## Akkermansia muciniphila Amuc_0896, uroporphyrinogen-III C-methyltransferase [B2UQJ4]

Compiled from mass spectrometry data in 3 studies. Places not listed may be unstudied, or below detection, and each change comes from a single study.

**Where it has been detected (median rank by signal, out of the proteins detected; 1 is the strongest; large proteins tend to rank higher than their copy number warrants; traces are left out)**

- cultured cells: rank 500 of 1100 (2 studies, 450 to 540)

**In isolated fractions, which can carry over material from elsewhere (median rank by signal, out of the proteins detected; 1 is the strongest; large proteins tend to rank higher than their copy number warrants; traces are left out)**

- cultured cells, extracellular vesicles: rank 190 of 1200 (1 study)

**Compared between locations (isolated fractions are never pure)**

- extracellular vesicles vs EV-free supernatant, in secreted fractions of Akkermansia muciniphila culture medium: 2.3-fold higher (n=3)